Title: Adamts17 ADAM metallopeptidase with thrombospondin type 1 motif, 17 in Rattus norvegicus

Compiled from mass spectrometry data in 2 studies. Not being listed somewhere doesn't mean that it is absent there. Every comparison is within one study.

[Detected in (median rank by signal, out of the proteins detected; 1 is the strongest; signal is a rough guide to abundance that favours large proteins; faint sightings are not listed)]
lung: rank 3100 of 5100 (1 study)
INS-1E cells: rank 6300 of 10000 (1 study)

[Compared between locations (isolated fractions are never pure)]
Rattus norvegicus INS-1E cells; membrane fraction vs total lysate: 1.6-fold higher (n=3)
Rattus norvegicus INS-1E cells; nucleus vs total lysate: 2.1-fold higher (n=3)